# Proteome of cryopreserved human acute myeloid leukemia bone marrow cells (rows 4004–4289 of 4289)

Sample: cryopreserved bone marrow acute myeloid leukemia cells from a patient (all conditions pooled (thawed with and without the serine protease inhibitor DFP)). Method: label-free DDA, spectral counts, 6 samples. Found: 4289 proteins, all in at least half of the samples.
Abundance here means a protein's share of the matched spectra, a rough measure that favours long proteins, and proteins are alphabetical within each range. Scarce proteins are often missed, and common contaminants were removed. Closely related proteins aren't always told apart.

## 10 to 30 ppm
- ACAP2 (Arf-GAP with coiled-coil, ANK repeat and PH domain-containing protein 2)
- ACYP1 (Acylphosphatase-1)
- ARFGAP1 (ADP-ribosylation factor GTPase-activating protein 1)
- ARL2BP (ADP-ribosylation factor-like protein 2-binding protein)
- ARMC8 (Armadillo repeat-containing protein 8)
- BAZ2A (Bromodomain adjacent to zinc finger domain protein 2A)
- BIRC6 (Dual E2 ubiquitin-conjugating enzyme/E3 ubiquitin-protein ligase BIRC6)
- BLOC1S2 (Biogenesis of lysosome-related organelles complex 1 subunit 2)
- BNIP2 (BCL2/adenovirus E1B 19 kDa protein-interacting protein 2)
- BPGM (Bisphosphoglycerate mutase)
- BTAF1 (TATA-binding protein-associated factor 172)
- CCDC43 (Coiled-coil domain-containing protein 43)
- CCZ1B/CCZ1 (Vacuolar fusion protein CCZ1 homolog B)
- CHD3 (Chromodomain-helicase-DNA-binding protein 3)
- CLP1 (Polyribonucleotide 5'-hydroxyl-kinase Clp1)
- CNOT11 (CCR4-NOT transcription complex subunit 11)
- COMMD5 (COMM domain-containing protein 5)
- COPS9 (COP9 signalosome complex subunit 9)
- CSNK1D/CSNK1E (Casein kinase I isoform delta)
- CYFIP2 (Cytoplasmic FMR1-interacting protein 2)
- DDX19B (ATP-dependent RNA helicase DDX19B)
- DENND10 (DENN domain-containing protein 10)
- DFFB (DNA fragmentation factor subunit beta)
- DPP9 (Dipeptidyl peptidase 9)
- ECM1 (Extracellular matrix protein 1)
- ELL (RNA polymerase II elongation factor ELL)
- EXOC1 (Exocyst complex component 1)
- EXOC3 (Exocyst complex component 3)
- FLYWCH2 (FLYWCH family member 2)
- GBF1 (Golgi-specific brefeldin A-resistance guanine nucleotide exchange factor 1)
- GEMIN2 (Gem-associated protein 2)
- GOPC (Golgi-associated PDZ and coiled-coil motif-containing protein)
- HMG20B (SWI/SNF-related matrix-associated actin-dependent regulator of chromatin subfamily E member 1-related)
- HSF1 (Heat shock factor protein 1)
- HSPA2 (Heat shock-related 70 kDa protein 2)
- IGKV1-39/IGKV1D-39 (Immunoglobulin kappa variable 1-39)
- KIAA1143 (Uncharacterized protein KIAA1143)
- LANCL2 (LanC-like protein 2)
- MAN2A1 (Alpha-mannosidase 2)
- MAP3K4 (Mitogen-activated protein kinase kinase kinase 4)
- MAP4K4 (Mitogen-activated protein kinase kinase kinase kinase 4)
- MAPK3 (Mitogen-activated protein kinase 3)
- MBOAT1 (Membrane-bound glycerophospholipid O-acyltransferase 1)
- MED28 (Mediator of RNA polymerase II transcription subunit 28)
- MED8 (Mediator of RNA polymerase II transcription subunit 8)
- METTL1 (tRNA (guanine-N(7)-)-methyltransferase)
- MGA (MAX gene-associated protein)
- MRPL52 (Large ribosomal subunit protein mL52)
- MTMR14 (Phosphatidylinositol-3,5-bisphosphate 3-phosphatase MTMR14)
- MYO9B (Unconventional myosin-IXb)
- NAA40 (N-alpha-acetyltransferase 40)
- NBEAL2 (Neurobeachin-like protein 2)
- NDUFAF6 (NADH dehydrogenase (ubiquinone) complex I, assembly factor 6)
- PCBD1 (Pterin-4-alpha-carbinolamine dehydratase)
- PFDN1 (Prefoldin subunit 1)
- PHF23 (PHD finger protein 23)
- POLA2 (DNA polymerase alpha subunit B)
- POLD3 (DNA polymerase delta subunit 3)
- POLG (DNA polymerase subunit gamma-1)
- POLR3C (DNA-directed RNA polymerase III subunit RPC3)
- PPCS (Phosphopantothenate--cysteine ligase)
- PPP2R5A (Serine/threonine-protein phosphatase 2A 56 kDa regulatory subunit alpha isoform)
- PPTC7 (Protein phosphatase PTC7 homolog)
- PRF1 (Perforin-1)
- PTP4A2 (Protein tyrosine phosphatase type IVA 2)
- PTPN18 (Tyrosine-protein phosphatase non-receptor type 18)
- RAD1 (Cell cycle checkpoint protein RAD1)
- RAF1 (RAF proto-oncogene serine/threonine-protein kinase)
- RMND5A (E3 ubiquitin-protein transferase RMND5A)
- RSBN1 (Lysine-specific demethylase 9)
- RTN4IP1 (NAD(P)H oxidoreductase RTN4IP1, mitochondrial)
- SCLY (Selenocysteine lyase)
- SCRN3 (Secernin-3)
- SEPHS2 (Selenide, water dikinase 2)
- SNX17 (Sorting nexin-17)
- SPAST (Spastin)
- SPG21 (Maspardin)
- SRCAP (Helicase SRCAP)
- SRPK2 (SRSF protein kinase 2)
- STAM2 (Signal transducing adapter molecule 2)
- STEEP1 (STING ER exit protein)
- SULT1A1/SULT1A2 (Sulfotransferase 1A1)
- TANGO2 (Transport and Golgi organization protein 2 homolog)
- TBC1D10B (TBC1 domain family member 10B)
- TBC1D24 (TBC1 domain family member 24)
- TCF3 (Transcription factor E2-alpha)
- TIMM22 (Mitochondrial import inner membrane translocase subunit Tim22)
- TLE5 (TLE family member 5)
- TMPPE (Transmembrane protein with metallophosphoesterase domain)
- TRAPPC1 (Trafficking protein particle complex subunit 1)
- TRAPPC2L (Trafficking protein particle complex subunit 2-like protein)
- TRIM21 (E3 ubiquitin-protein ligase TRIM21)
- TRIM27 (Zinc finger protein RFP)
- TUT7 (Terminal uridylyltransferase 7)
- UBE2L6 (Ubiquitin/ISG15-conjugating enzyme E2 L6)
- UBQLN2 (Ubiquilin-2)
- UQCC1 (Ubiquinol-cytochrome c reductase complex assembly factor 1)
- UQCRFS1P1 (Putative cytochrome b-c1 complex subunit Rieske-like protein 1)
- USP36 (Ubiquitin carboxyl-terminal hydrolase 36)
- VPS28 (Vacuolar protein sorting-associated protein 28 homolog)
- VPS39 (Vam6/Vps39-like protein)
- VPS8 (Vacuolar protein sorting-associated protein 8 homolog)
- VRK2 (Serine/threonine-protein kinase VRK2)
- WDR41 (WD repeat-containing protein 41)
- WDR91 (WD repeat-containing protein 91)
- XPO4 (Exportin-4)
- YIPF3 (Protein YIPF3)
- ZCCHC7 (Zinc finger CCHC domain-containing protein 7)
- ZNF250 (Zinc finger protein 250)
- ZNF460 (Zinc finger protein 460)

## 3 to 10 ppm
- ABCD1 (ATP-binding cassette sub-family D member 1)
- ABT1 (Activator of basal transcription 1)
- AGPAT2 (1-acyl-sn-glycerol-3-phosphate acyltransferase beta)
- AP1S1 (AP-1 complex subunit sigma-1A)
- APOBEC3B (DNA dC->dU-editing enzyme APOBEC-3B)
- ARFIP2 (Arfaptin-2)
- ARGLU1 (Arginine and glutamate-rich protein 1)
- ARL6IP6 (ADP-ribosylation factor-like protein 6-interacting protein 6)
- ASF1B (Histone chaperone ASF1B)
- ATL1 (Atlastin-1)
- ATP6V0A2 (V-type proton ATPase 116 kDa subunit a 2)
- BAK1 (Bcl-2 homologous antagonist/killer)
- BLM (RecQ-like DNA helicase BLM)
- BLOC1S5 (Biogenesis of lysosome-related organelles complex 1 subunit 5)
- BLOC1S6 (Biogenesis of lysosome-related organelles complex 1 subunit 6)
- BRAT1 (Integrator complex assembly factor BRAT1)
- BRF1 (Transcription factor IIIB 90 kDa subunit)
- BRPF1 (Peregrin)
- C8orf33 (UPF0488 protein C8orf33)
- CA5B (Carbonic anhydrase 5B, mitochondrial)
- CACUL1 (CDK2-associated and cullin domain-containing protein 1)
- CASP10 (Caspase-10)
- CD7 (T-cell antigen CD7)
- CDC123 (Translation initiation factor eIF2 assembly protein)
- CEMIP2 (Cell surface hyaluronidase CEMIP2)
- CEP128 (Centrosomal protein of 128 kDa)
- CHMP3 (Charged multivesicular body protein 3)
- CIAO2A (Cytosolic iron-sulfur assembly component 2A)
- CIB1 (Calcium and integrin-binding protein 1)
- CIP2A (Protein CIP2A)
- CNTRL (Centriolin)
- COMMD3 (COMM domain-containing protein 3)
- CRELD1 (Protein disulfide isomerase CRELD1)
- CRYL1 (Lambda-crystallin homolog)
- CYBRD1 (Plasma membrane ascorbate-dependent reductase CYBRD1)
- DCTN5 (Dynactin subunit 5)
- DDX31 (ATP-dependent DNA helicase DDX31)
- DHRSX (Polyprenol dehydrogenase)
- DHX40 (Probable ATP-dependent RNA helicase DHX40)
- DIP2B (Disco-interacting protein 2 homolog B)
- DLGAP4 (Disks large-associated protein 4)
- DNLZ (DNL-type zinc finger protein)
- DPH2 (2-(3-amino-3-carboxypropyl)histidine synthase subunit 2)
- DPY19L3 (Protein C-mannosyl-transferase DPY19L3)
- DUSP12 (Dual specificity protein phosphatase 12)
- EDEM3 (ER degradation-enhancing alpha-mannosidase-like protein 3)
- EGLN1 (Egl nine homolog 1)
- ELP4 (Elongator complex protein 4)
- EML3 (Echinoderm microtubule-associated protein-like 3)
- ERGIC2 (Endoplasmic reticulum-Golgi intermediate compartment protein 2)
- ESS2 (Splicing factor ESS-2 homolog)
- EXOC6 (Exocyst complex component 6)
- FAM20B (Glycosaminoglycan xylosylkinase)
- FAM234A (Protein FAM234A)
- FAM91A1 (Protein FAM91A1)
- FBXL20 (F-box/LRR-repeat protein 20)
- FCGR2A (Low affinity immunoglobulin gamma Fc region receptor II-a)
- FKBP7 (Peptidyl-prolyl cis-trans isomerase FKBP7)
- FOXP1 (Forkhead box protein P1)
- FUT8 (Alpha-(1,6)-fucosyltransferase)
- FYTTD1 (UAP56-interacting factor)
- GDAP1 (Ganglioside-induced differentiation-associated protein 1)
- GEMIN6 (Gem-associated protein 6)
- GRK6 (G protein-coupled receptor kinase 6)
- HACD4 (Very-long-chain (3R)-3-hydroxyacyl-CoA dehydratase 4)
- HAUS3 (HAUS augmin-like complex subunit 3)
- HEATR3 (HEAT repeat-containing protein 3)
- HECTD3 (E3 ubiquitin-protein ligase HECTD3)
- HMOX1 (Heme oxygenase 1)
- HOOK3 (Protein Hook homolog 3)
- IFIT5 (Interferon-induced protein with tetratricopeptide repeats 5)
- IKBKB (Inhibitor of nuclear factor kappa-B kinase subunit beta)
- IKZF2 (Zinc finger protein Helios)
- INCENP (Inner centromere protein)
- IVNS1ABP (Influenza virus NS1A-binding protein)
- KDM5C (Lysine-specific demethylase 5C)
- KIF20B (Kinesin-like protein KIF20B)
- LRRFIP2 (Leucine-rich repeat flightless-interacting protein 2)
- LZTFL1 (Leucine zipper transcription factor-like protein 1)
- MCEE (Methylmalonyl-CoA epimerase, mitochondrial)
- MCTP2 (Multiple C2 and transmembrane domain-containing protein 2)
- ME3 (NADP-dependent malic enzyme, mitochondrial)
- MED16 (Mediator of RNA polymerase II transcription subunit 16)
- MEST (Mesoderm-specific transcript homolog protein)
- MIER1 (Mesoderm induction early response protein 1)
- MLLT1 (Protein ENL)
- MROH1 (Maestro heat-like repeat-containing protein family member 1)
- MSH3 (DNA mismatch repair protein Msh3)
- MTF2 (Metal-response element-binding transcription factor 2)
- MYD88 (Myeloid differentiation primary response protein MyD88)
- MYO6 (Unconventional myosin-VI)
- NADSYN1 (Glutamine-dependent NAD(+) synthetase)
- NCOA2 (Nuclear receptor coactivator 2)
- NEK7 (Serine/threonine-protein kinase Nek7)
- NEMF (Ribosome quality control complex subunit NEMF)
- NFYB (Nuclear transcription factor Y subunit beta)
- NPTN (Neuroplastin)
- NSRP1 (Nuclear speckle splicing regulatory protein 1)
- OAS3 (2'-5'-oligoadenylate synthase 3)
- ORC5 (Origin recognition complex subunit 5)
- PAGR1 (PAXIP1-associated glutamate-rich protein 1)
- PAK4 (Serine/threonine-protein kinase PAK 4)
- PDCL (Phosducin-like protein)
- PDLIM2 (PDZ and LIM domain protein 2)
- PDXDC1 (Pyridoxal-dependent decarboxylase domain-containing protein 1)
- PEA15 (Astrocytic phosphoprotein PEA-15)
- PET117 (Protein PET117 homolog, mitochondrial)
- PGGT1B (Geranylgeranyl transferase type-1 subunit beta)
- PIAS1 (E3 SUMO-protein ligase PIAS1)
- PLD1 (Phospholipase D1)
- PLP2 (Proteolipid protein 2)
- POFUT2 (GDP-fucose protein O-fucosyltransferase 2)
- POP4 (Ribonuclease P protein subunit p29)
- PRAF2 (PRA1 family protein 2)
- PRPF18 (Pre-mRNA-splicing factor 18)
- PTPMT1 (Phosphatidylglycerophosphatase and protein-tyrosine phosphatase 1)
- PTRHD1 (Putative peptidyl-tRNA hydrolase PTRHD1)
- PYURF (Protein preY, mitochondrial)
- QNG1 (Queuosine 5'-phosphate N-glycosylase/hydrolase)
- RAB29 (Ras-related protein Rab-7L1)
- RAB2B (Ras-related protein Rab-2B)
- RABGGTB (Geranylgeranyl transferase type-2 subunit beta)
- RARS2 (Probable arginine--tRNA ligase, mitochondrial)
- RBX1 (E3 ubiquitin-protein ligase RBX1)
- REPS1 (RalBP1-associated Eps domain-containing protein 1)
- RFT1 (Man(5)GlcNAc(2)-PP-dolichol translocation protein RFT1)
- RGS14 (Regulator of G-protein signaling 14)
- RHBDF2 (Inactive rhomboid protein 2)
- RILP (Rab-interacting lysosomal protein)
- RLF (Zinc finger protein Rlf)
- RUNX3 (Runt-related transcription factor 3)
- SEC11C (Signal peptidase complex catalytic subunit SEC11C)
- SIL1 (Nucleotide exchange factor SIL1)
- SLC12A6 (Solute carrier family 12 member 6)
- SLC29A1 (Equilibrative nucleoside transporter 1)
- SLC41A3 (Solute carrier family 41 member 3)
- SMG7 (Nonsense-mediated mRNA decay factor SMG7)
- SNUPN (Snurportin-1)
- SNX18 (Sorting nexin-18)
- SREK1IP1 (Protein SREK1IP1)
- STAU2 (Double-stranded RNA-binding protein Staufen homolog 2)
- STX10 (Syntaxin-10)
- STX3 (Syntaxin-3)
- SUV39H2 (Histone-lysine N-methyltransferase SUV39H2)
- TAF4 (Transcription initiation factor TFIID subunit 4)
- TAF5 (Transcription initiation factor TFIID subunit 5)
- TBCC (Tubulin-specific chaperone C)
- TMEM161A (Transmembrane protein 161A)
- TMEM201 (Transmembrane protein 201)
- TMEM41A (Transmembrane protein 41A)
- TMEM63A (Mechanosensitive cation channel TMEM63A)
- TMEM87B (Transmembrane protein 87B)
- TONSL (Tonsoku-like protein)
- TOR2A (Torsin-2A)
- TRAPPC9 (Trafficking protein particle complex subunit 9)
- TWF1 (Twinfilin-1)
- TXNDC15 (Thioredoxin domain-containing protein 15)
- UBA52 (Ubiquitin-ribosomal protein eL40 fusion protein)
- UBE2R2 (Ubiquitin-conjugating enzyme E2 R2)
- UBXN6 (UBX domain-containing protein 6)
- UQCC4 (Ubiquinol-cytochrome c reductase complex assembly factor 4)
- UQCC6 (Ubiquinol-cytochrome c reductase complex assembly factor 6)
- USP19 (Ubiquitin carboxyl-terminal hydrolase 19)
- USP4 (Ubiquitin carboxyl-terminal hydrolase 4)
- VPS37B (Vacuolar protein sorting-associated protein 37B)
- WNK1 (Serine/threonine-protein kinase WNK1)
- XRCC4 (DNA repair protein XRCC4)
- ZCCHC9 (Zinc finger CCHC domain-containing protein 9)
- ZFC3H1 (Zinc finger C3H1 domain-containing protein)
- ZNF184 (Zinc finger protein 184)
- ZNF512B (Zinc finger protein 512B)
- ZNF609 (Zinc finger protein 609)
- ZNF706 (Zinc finger protein 706)
- ZNF768 (Zinc finger protein 768)
- ZWILCH (Protein zwilch homolog)
- ZZEF1 (Zinc finger ZZ-type and EF-hand domain-containing protein 1)